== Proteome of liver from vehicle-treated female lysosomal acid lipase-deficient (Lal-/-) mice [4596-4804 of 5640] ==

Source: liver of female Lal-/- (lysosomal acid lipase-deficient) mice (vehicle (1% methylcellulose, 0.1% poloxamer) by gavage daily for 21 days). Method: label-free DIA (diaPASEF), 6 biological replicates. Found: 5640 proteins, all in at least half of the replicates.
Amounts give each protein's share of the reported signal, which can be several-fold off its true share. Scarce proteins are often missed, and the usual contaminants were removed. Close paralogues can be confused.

Noc2l (Nucleolar complex protein 2 homolog): 13 ppm; Srpk2 (SRSF protein kinase 2): 13 ppm; Tyw1 (S-adenosyl-L-methionine-dependent tRNA 4-demethylwyosine synthase TYW1): 13 ppm; Psmg1 (Proteasome assembly chaperone 1): 13 ppm; Clip2 (CAP-Gly domain-containing linker protein 2): 13 ppm; Cdkn2aip (CDKN2A-interacting protein): 13 ppm; Slc25a36 (Solute carrier family 25 member 36): 13 ppm, seen in 4 of 6; Mrpl27 (Large ribosomal subunit protein bL27m): 13 ppm; Timp3 (Metalloproteinase inhibitor 3): 13 ppm; Tmem256 (Transmembrane protein 256): 13 ppm, seen in 5 of 6; Adnp (Activity-dependent neuroprotector homeobox protein): 13 ppm; Mrps24 (Small ribosomal subunit protein uS3m): 13 ppm; Dph5 (Diphthine methyl ester synthase): 13 ppm; Oasl2 (2'-5'-oligoadenylate synthase-like protein 2): 13 ppm; Tomm22 (Mitochondrial import receptor subunit TOM22 homolog): 13 ppm; Rarres2 (Retinoic acid receptor responder protein 2): 13 ppm; Slc11a1 (Natural resistance-associated macrophage protein 1): 13 ppm; Fars2 (Phenylalanine--tRNA ligase, mitochondrial): 13 ppm; Setd7 (Histone-lysine N-methyltransferase SETD7): 13 ppm, seen in 5 of 6; Igfbp1 (Insulin-like growth factor-binding protein 1): 13 ppm, seen in 5 of 6; Slc39a11 (Zinc transporter ZIP11): 13 ppm, seen in 5 of 6; Fhl3 (Four and a half LIM domains protein 3): 12 ppm; Bnip3 (BCL2/adenovirus E1B 19 kDa protein-interacting protein 3): 12 ppm; Irf2bpl (Probable E3 ubiquitin-protein ligase IRF2BPL): 12 ppm; Tmem160 (Transmembrane protein 160): 12 ppm; Arl15 (ADP-ribosylation factor-like protein 15): 12 ppm; Ccpg1 (Cell cycle progression protein 1): 12 ppm; Bud31 (Protein BUD31 homolog): 12 ppm.
Zc3h18 (Zinc finger CCCH domain-containing protein 18): 12 ppm; Cars2 (Probable cysteine--tRNA ligase, mitochondrial): 12 ppm; Wdr12 (Ribosome biogenesis protein WDR12): 12 ppm; Exoc6 (Exocyst complex component 6): 12 ppm; Rint1 (RAD50-interacting protein 1): 12 ppm; Ate1 (Arginyl-tRNA--protein transferase 1): 12 ppm; Abcg5 (ATP-binding cassette sub-family G member 5): 12 ppm; Exosc8 (Exosome complex component RRP43): 12 ppm; Trabd (TraB domain-containing protein): 12 ppm; Sars2 (Serine--tRNA ligase, mitochondrial): 12 ppm; Tnfaip8 (Tumor necrosis factor alpha-induced protein 8): 12 ppm; Trim2 (Tripartite motif-containing protein 2): 12 ppm; Lrrc8a (Volume-regulated anion channel subunit LRRC8A): 12 ppm; Msto1 (Protein misato homolog 1): 12 ppm; Kif21a (Kinesin-like protein KIF21A): 12 ppm; Nfix (Nuclear factor 1 X-type): 12 ppm, seen in 5 of 6; Arsa (Arylsulfatase A): 12 ppm; Pag1 (Phosphoprotein associated with glycosphingolipid-enriched microdomains 1): 12 ppm; Tmem126b (Complex I assembly factor TMEM126B, mitochondrial): 12 ppm; Clec7a (C-type lectin domain family 7 member A): 12 ppm; Grk6 (G protein-coupled receptor kinase 6): 12 ppm; Exoc6b (Exocyst complex component 6B): 12 ppm; Cryab (Alpha-crystallin B chain): 12 ppm; Pla2g6 (85/88 kDa calcium-independent phospholipase A2): 12 ppm; Rhpn2 (Rhophilin-2): 12 ppm, seen in 5 of 6; Reps2 (RalBP1-associated Eps domain-containing protein 2): 12 ppm; Elmod2 (ELMO domain-containing protein 2): 12 ppm, seen in 5 of 6; Rfx1 (MHC class II regulatory factor RFX1): 12 ppm.
Fbxo3 (F-box only protein 3): 12 ppm; Pef1 (Peflin): 12 ppm; Pigb (GPI alpha-1,2-mannosyltransferase 3): 12 ppm; Igf2bp3 (Insulin-like growth factor 2 mRNA-binding protein 3): 12 ppm, seen in 5 of 6; Dpm3 (Dolichol-phosphate mannosyltransferase subunit 3): 12 ppm; Pstpip2 (Proline-serine-threonine phosphatase-interacting protein 2): 12 ppm; Col11a1 (Collagen alpha-1(XI) chain): 12 ppm; Syne3 (Nesprin-3): 12 ppm; Inpp5k (Inositol polyphosphate 5-phosphatase K): 12 ppm; Klhdc4 (Kelch domain-containing protein 4): 12 ppm; Rgl3 (Ral guanine nucleotide dissociation stimulator-like 3): 12 ppm, seen in 5 of 6; Uqcc1 (Ubiquinol-cytochrome c reductase complex assembly factor 1): 12 ppm; Zc3h14 (Zinc finger CCCH domain-containing protein 14): 12 ppm; Kif1a (Kinesin-like protein KIF1A): 12 ppm; Tfb1m (Dimethyladenosine transferase 1, mitochondrial): 12 ppm; Txndc15 (Thioredoxin domain-containing protein 15): 12 ppm, seen in 5 of 6; Bsdc1 (BSD domain-containing protein 1): 12 ppm, seen in 5 of 6; Slc2a1 (Solute carrier family 2, facilitated glucose transporter member 1): 12 ppm; Tcaf2 (TRPM8 channel-associated factor 2): 12 ppm, seen in 5 of 6; Strbp (Spermatid perinuclear RNA-binding protein): 12 ppm; Ednrb (Endothelin receptor type B): 12 ppm, seen in 5 of 6; Brd3 (Bromodomain-containing protein 3): 12 ppm; Abcb6 (ATP-binding cassette sub-family B member 6): 12 ppm; Qrsl1 (Glutamyl-tRNA(Gln) amidotransferase subunit A, mitochondrial): 12 ppm; Mcur1 (Mitochondrial calcium uniporter regulator 1): 12 ppm; Apoa5 (Apolipoprotein A-V): 12 ppm; Vps50 (Syndetin): 12 ppm; Pltp (Phospholipid transfer protein): 12 ppm.
Yif1b (Protein YIF1B): 12 ppm; Dnajc19 (Mitochondrial import inner membrane translocase subunit TIM14): 12 ppm; F11 (Coagulation factor XI): 12 ppm; Col6a5 (Collagen alpha-5(VI) chain): 12 ppm; Fbln2 (Fibulin-2): 12 ppm; Efemp2 (EGF-containing fibulin-like extracellular matrix protein 2): 12 ppm; Parl (Presenilin-associated rhomboid-like protein, mitochondrial): 12 ppm; Ssh3 (Protein phosphatase Slingshot homolog 3): 12 ppm; Sigirr (Single Ig IL-1-related receptor): 12 ppm; Rfc3 (Replication factor C subunit 3): 12 ppm; IntS13 (Integrator complex subunit 13): 12 ppm; Ppan (Suppressor of SWI4 1 homolog): 12 ppm; Atxn3 (Ataxin-3): 12 ppm, seen in 5 of 6; C1galt1c1 (C1GALT1-specific chaperone 1): 12 ppm; Csnk1d (Casein kinase I isoform delta): 12 ppm; Gzmc (Granzyme C): 12 ppm; Lig1 (DNA ligase 1): 12 ppm; Fam210b (Protein FAM210B, mitochondrial): 12 ppm; Nrf1 (Nuclear respiratory factor 1): 12 ppm; Htt (Huntingtin): 12 ppm; Cd302 (CD302 antigen): 12 ppm; Saa1 (Serum amyloid A-1 protein): 12 ppm, seen in 5 of 6; Dnajb14 (DnaJ homolog subfamily B member 14): 12 ppm; Vamp4 (Vesicle-associated membrane protein 4): 12 ppm; Ltn1 (E3 ubiquitin-protein ligase listerin): 12 ppm; Tmcc1 (Transmembrane and coiled-coil domains protein 1): 11 ppm; Skt (Sickle tail protein): 11 ppm; Pip4p1 (Type 1 phosphatidylinositol 4,5-bisphosphate 4-phosphatase): 11 ppm.
Smpd1 (Sphingomyelin phosphodiesterase): 11 ppm; Maged1 (Melanoma-associated antigen D1): 11 ppm; Pros1 (Vitamin K-dependent protein S): 11 ppm; Scrib (Protein scribble homolog): 11 ppm; Clec1b (C-type lectin domain family 1 member B): 11 ppm; Parg (Poly(ADP-ribose) glycohydrolase): 11 ppm; Mtatp6 (ATP synthase F(0) complex subunit a): 11 ppm, seen in 5 of 6; Hspa12b (Heat shock 70 kDa protein 12B): 11 ppm; Als2 (Alsin): 11 ppm; Dimt1 (Dimethyladenosine transferase): 11 ppm; Xpot (Exportin-T): 11 ppm; Sdr42e1 (Short-chain dehydrogenase/reductase family 42E member 1): 11 ppm; Cyp2j6 (Cytochrome P450 2J6): 11 ppm, seen in 5 of 6; Alox15 (Polyunsaturated fatty acid lipoxygenase ALOX15): 11 ppm, seen in 5 of 6; Dgat1 (Diacylglycerol O-acyltransferase 1): 11 ppm, seen in 5 of 6; Nol7 (U3 small nucleolar RNA-associated protein NOL7): 11 ppm; Kif13a (Kinesin-like protein KIF13A): 11 ppm; Zng1 (Zinc-regulated GTPase metalloprotein activator 1): 11 ppm; Abcb1a (ATP-dependent translocase ABCB1): 11 ppm; Nfyc (Nuclear transcription factor Y subunit gamma): 11 ppm; Elp4 (Elongator complex protein 4): 11 ppm; Sin3a (Paired amphipathic helix protein Sin3a): 11 ppm, seen in 5 of 6; Mtus1 (Microtubule-associated tumor suppressor 1 homolog): 11 ppm; Tspo (Translocator protein): 11 ppm, seen in 4 of 6; Utp15 (U3 small nucleolar RNA-associated protein 15 homolog): 11 ppm; Sugct (Succinyl-CoA:glutarate CoA-transferase): 11 ppm; Rasip1 (Ras-interacting protein 1): 11 ppm; Cdk9 (Cyclin-dependent kinase 9): 11 ppm.
Pfn2 (Profilin-2): 11 ppm; Copz2 (Coatomer subunit zeta-2): 11 ppm; Slc7a6os (Probable RNA polymerase II nuclear localization protein SLC7A6OS): 11 ppm; Thnsl1 (Threonine synthase-like 1): 11 ppm; Cemip2 (Cell surface hyaluronidase): 11 ppm; Plxnd1 (Plexin-D1): 11 ppm; C8g (Complement component C8 gamma chain): 11 ppm; Tbpl1 (TATA box-binding protein-like 1): 11 ppm; Slc25a35 (Solute carrier family 25 member 35): 11 ppm, seen in 5 of 6; Oit3 (Oncoprotein-induced transcript 3 protein): 11 ppm; Ptpro (Receptor-type tyrosine-protein phosphatase O): 11 ppm; Crebbp (Histone lysine acetyltransferase CREBBP): 11 ppm; Nfatc2 (Nuclear factor of activated T-cells, cytoplasmic 2): 11 ppm; Arrdc1 (Arrestin domain-containing protein 1): 11 ppm; Polr2h (DNA-directed RNA polymerases I, II, and III subunit RPABC3): 11 ppm; Akr1c18 (Aldo-keto reductase family 1 member C18): 11 ppm, seen in 5 of 6; Cdo1 (Cysteine dioxygenase type 1): 11 ppm; Timm29 (Mitochondrial import inner membrane translocase subunit Tim29): 11 ppm; Smarcc1 (SWI/SNF complex subunit SMARCC1): 11 ppm, seen in 5 of 6; Raver1 (Ribonucleoprotein PTB-binding 1): 11 ppm; Chka (Choline kinase alpha): 11 ppm; Dnajc17 (DnaJ homolog subfamily C member 17): 11 ppm, seen in 5 of 6; Epb41l5 (Band 4.1-like protein 5): 11 ppm; Zeb2 (Zinc finger E-box-binding homeobox 2): 11 ppm; Homer3 (Homer protein homolog 3): 11 ppm; Arhgef5 (Rho guanine nucleotide exchange factor 5): 11 ppm, seen in 5 of 6; Nufip2 (FMR1-interacting protein NUFIP2): 11 ppm; Slc38a7 (Sodium-coupled neutral amino acid transporter 7): 11 ppm.
Lipt1 (Lipoyl amidotransferase LIPT1, mitochondrial): 11 ppm; Ccdc12 (Coiled-coil domain-containing protein 12): 11 ppm; C1galt1 (Glycoprotein-N-acetylgalactosamine 3-beta-galactosyltransferase 1): 11 ppm; Snrnp27 (U4/U6.U5 small nuclear ribonucleoprotein 27 kDa protein): 11 ppm; Sra1 (Steroid receptor RNA activator 1): 11 ppm; Gxylt1 (Glucoside xylosyltransferase 1): 11 ppm; Sltm (SAFB-like transcription modulator): 11 ppm; Dmxl2 (DmX-like protein 2): 11 ppm; Sik3 (Serine/threonine-protein kinase SIK3): 11 ppm, seen in 4 of 6; Ankmy2 (Ankyrin repeat and MYND domain-containing protein 2): 11 ppm; Glb1l (Beta-galactosidase-1-like protein): 11 ppm; Tom1l1 (TOM1-like protein 1): 11 ppm; Tia1 (Cytotoxic granule associated RNA binding protein TIA1): 11 ppm; Champ1 (Chromosome alignment-maintaining phosphoprotein 1): 11 ppm, seen in 5 of 6; Smap (Small acidic protein): 11 ppm; Ppcdc (Phosphopantothenoylcysteine decarboxylase): 11 ppm; Mycbp2 (E3 ubiquitin-protein ligase MYCBP2): 11 ppm; Rfc4 (Replication factor C subunit 4): 11 ppm; Tarbp2 (RISC-loading complex subunit TARBP2): 11 ppm, seen in 5 of 6; Plekha1 (Pleckstrin homology domain-containing family A member 1): 11 ppm; Carm1 (Histone-arginine methyltransferase CARM1): 11 ppm; Eral1 (GTPase Era, mitochondrial): 11 ppm; Pnpla6 (Patatin-like phospholipase domain-containing protein 6): 11 ppm; Slc1a5 (Neutral amino acid transporter B(0)): 11 ppm, seen in 5 of 6; Stn1 (CST complex subunit STN1): 11 ppm; Acnat2 (Acyl-coenzyme A amino acid N-acyltransferase 2): 11 ppm; Slamf7 (SLAM family member 7): 11 ppm; Proc (Vitamin K-dependent protein C): 11 ppm, seen in 5 of 6.
Tmem63a (Mechanosensitive cation channel TMEM63A): 11 ppm; Tfeb (Transcription factor EB): 11 ppm, seen in 5 of 6; Mrps25 (Small ribosomal subunit protein mS25): 11 ppm, seen in 5 of 6; Med23 (Mediator of RNA polymerase II transcription subunit 23): 11 ppm; Irf2bp2 (Interferon regulatory factor 2-binding protein 2): 11 ppm; Pdzd11 (PDZ domain-containing protein 11): 11 ppm; Nectin2 (Nectin-2): 11 ppm; Phospho1 (Phosphoethanolamine/phosphocholine phosphatase): 11 ppm, seen in 4 of 6; Chd1 (Chromodomain-helicase-DNA-binding protein 1): 11 ppm; Mindy3 (Ubiquitin carboxyl-terminal hydrolase MINDY-3): 11 ppm; Lyst (Lysosomal-trafficking regulator): 11 ppm; Mxra7 (Matrix-remodeling-associated protein 7): 11 ppm; Toe1 (Target of EGR1 protein 1): 10 ppm.